**SERPINH1 – Serpin H1 in Sus scrofa**

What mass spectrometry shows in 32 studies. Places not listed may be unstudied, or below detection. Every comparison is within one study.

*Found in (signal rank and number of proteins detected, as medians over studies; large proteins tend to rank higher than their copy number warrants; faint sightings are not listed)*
- granulosa cells; rank 37 of 3100 (1 study)
- airway leukocytes; rank 39 of 2400 (1 study)
- endometrium; rank 73 of 5100 (1 study)
- articular cartilage; rank 25 of 520 (1 study)
- breast; rank 55 of 2200 (1 study)
- anterior pituitary cells; rank 120 of 6400 (1 study)
- lung upper lobe; rank 91 of 2900 (1 study)
- lung lower lobe; rank 110 of 3200 (1 study)
- lung; rank 140 of 4200 (2 studies, 56 to 220)
- small intestine submucosa; rank 99 of 1300 (1 study)
- glomerulus; rank 110 of 1400 (1 study)
- longissimus dorsi muscle; rank 240 of 5100 (1 study)
- lung; rank 270 of 2800 (2 studies, 33 to 500)
- kidney; rank 390 of 3300 (1 study)
- vocal fold; rank 270 of 1600 (1 study)
- right atrium; rank 490 of 5200 (1 study)
- pancreas; rank 560 of 6500 (2 studies, 140 to 980)
- heart left ventricle; rank 370 of 2400 (2 studies, 260 to 470)
- left atrium; rank 570 of 5200 (1 study)
- jejunum; rank 320 of 1300 (1 study)
- liver; rank 580 of 3700 (2 studies, 300 to 850)
- jejunum (Sus scrofa domesticus with Porcine epidemic diarrhea virus); rank 360 of 1300 (1 study)
- skeletal muscle; rank 450 of 1900 (2 studies, 330 to 570)
- right ventricle; rank 740 of 5000 (1 study)
- pancreatic ductal organoids; rank 1100 of 8300 (1 study)
- left ventricle; rank 860 of 5000 (1 study)
- heart; rank 500 of 1400 (1 study)
- proximal colon; rank 1000 of 3500 (1 study)
- heart; rank 990 of 2400 (1 study)
- cecum; rank 1300 of 3500 (1 study)
- cerebral cortex; rank 1900 of 4600 (1 study)
- fermented sausage (Sus scrofa with Lactococcus lactis); rank 1300 of 1900 (1 study)
- IPEC-J2 cells (Sus scrofa with Salmonella enterica); rank 1400 of 2100 (1 study)
- IPEC-J2 cells; rank 1400 of 2000 (1 study)
- caudate nucleus; rank 2400 of 5100 (1 study)

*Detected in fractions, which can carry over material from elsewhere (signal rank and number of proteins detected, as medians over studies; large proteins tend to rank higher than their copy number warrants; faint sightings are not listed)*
- small intestine, decellularized extracellular matrix; rank 35 of 730 (1 study)
- stomach, extracellular matrix; rank 69 of 560 (1 study)
- stomach, decellularized extracellular matrix; rank 54 of 310 (1 study)
- breast, decellularized extracellular matrix; rank 120 of 1300 (1 study)
- gastric parietal cells, stimulation-associated vesicles; rank 610 of 2400 (1 study)

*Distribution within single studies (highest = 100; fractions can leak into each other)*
- proximal colon 100, distal colon 66, jejunum 53

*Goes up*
- skeletal muscle (tibialis cranialis) of 3.5-month-old pigs | Duchenne muscular dystrophy model (DMD exon 52 deletion) vs wild type | 2.1-fold (n=3)

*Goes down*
- longissimus dorsi muscle of small-body Lijiang pigs | 6 months vs 0 months old, small-body Lijiang pigs | 3.4-fold (n=3)

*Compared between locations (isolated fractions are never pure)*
- gastrointestinal mucus of adult pig | jejunum vs proximal colon | 1.9-fold lower (n=3)